**Sus scrofa DAG1, Dystroglycan 1**

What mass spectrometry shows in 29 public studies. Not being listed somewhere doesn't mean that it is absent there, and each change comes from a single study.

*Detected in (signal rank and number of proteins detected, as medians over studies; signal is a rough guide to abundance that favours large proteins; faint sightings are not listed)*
  skeletal muscle; #100 of 780 (1 study)
  cerebrospinal fluid; #140 of 740 (1 study)
  longissimus dorsi muscle; #420 of 5100 (1 study)
  right ventricle; #470 of 5000 (1 study)
  left atrium; #520 of 5200 (1 study)
  right atrium; #580 of 5200 (1 study)
  left ventricle; #570 of 5000 (1 study)
  pancreatic ductal organoids; #800 of 8300 (1 study)
  lung; #610 of 4600 (1 study)
  fermented sausage (Sus scrofa with Lactococcus lactis); #410 of 1900 (1 study)
  glomerulus; #460 of 1400 (1 study)
  heart; #500 of 1400 (1 study)
  skeletal muscle; #760 of 3000 (1 study)
  anterior pituitary cells; #1100 of 6400 (1 study)
  heart left ventricle; #750 of 2400 (2 studies, 750 to 760)
  pancreas; #1300 of 6500 (2 studies, 870 to 1700)
  lung; #1100 of 4200 (2 studies, 910 to 1200)
  endometrium; #1200 of 5100 (1 study)
  blood plasma; #540 of 1000 (1 study)
  heart; #910 of 2400 (1 study)
  lung lower lobe; #1100 of 3200 (1 study)
  lung upper lobe; #1100 of 2900 (1 study)
  cerebral cortex; #1600 of 4600 (1 study)
  caudate nucleus; #1800 of 5100 (1 study)
  granulosa cells; #1600 of 3700 (2 studies, 990 to 2200)
  pituitary gland; #2400 of 6400 (1 study)
  liver; #2400 of 5600 (1 study)
  kidney; #2100 of 3300 (1 study)
  duodenum; #2400 of 3500 (1 study)

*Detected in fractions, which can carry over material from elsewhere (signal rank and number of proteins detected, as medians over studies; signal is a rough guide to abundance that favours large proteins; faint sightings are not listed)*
  blood plasma, depleted of abundant proteins; #280 of 1100 (1 study)
  gastric parietal cells, tubulovesicles; #590 of 2400 (1 study)

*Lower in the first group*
  Duchenne muscular dystrophy model (DMD exon 52 deletion) vs wild type — skeletal muscle (tibialis cranialis) of 3.5-month-old pigs — 2.6× (n=3)